# CATHL7 Cathelicidin-7 in Bos taurus [P56425]

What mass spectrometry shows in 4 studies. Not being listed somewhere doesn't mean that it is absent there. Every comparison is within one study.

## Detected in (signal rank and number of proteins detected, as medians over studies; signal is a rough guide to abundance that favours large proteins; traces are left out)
milk somatic cells — rank 14 of 1500 (1 study)
milk — rank 190 of 410 (2 studies, 150 to 230)
milk (Bos mutus with Bos taurus) — rank 280 of 410 (1 study)

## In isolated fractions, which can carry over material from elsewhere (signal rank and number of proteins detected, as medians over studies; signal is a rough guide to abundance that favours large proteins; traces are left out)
blood serum, filter-retained particles — rank 98 of 1100 (1 study)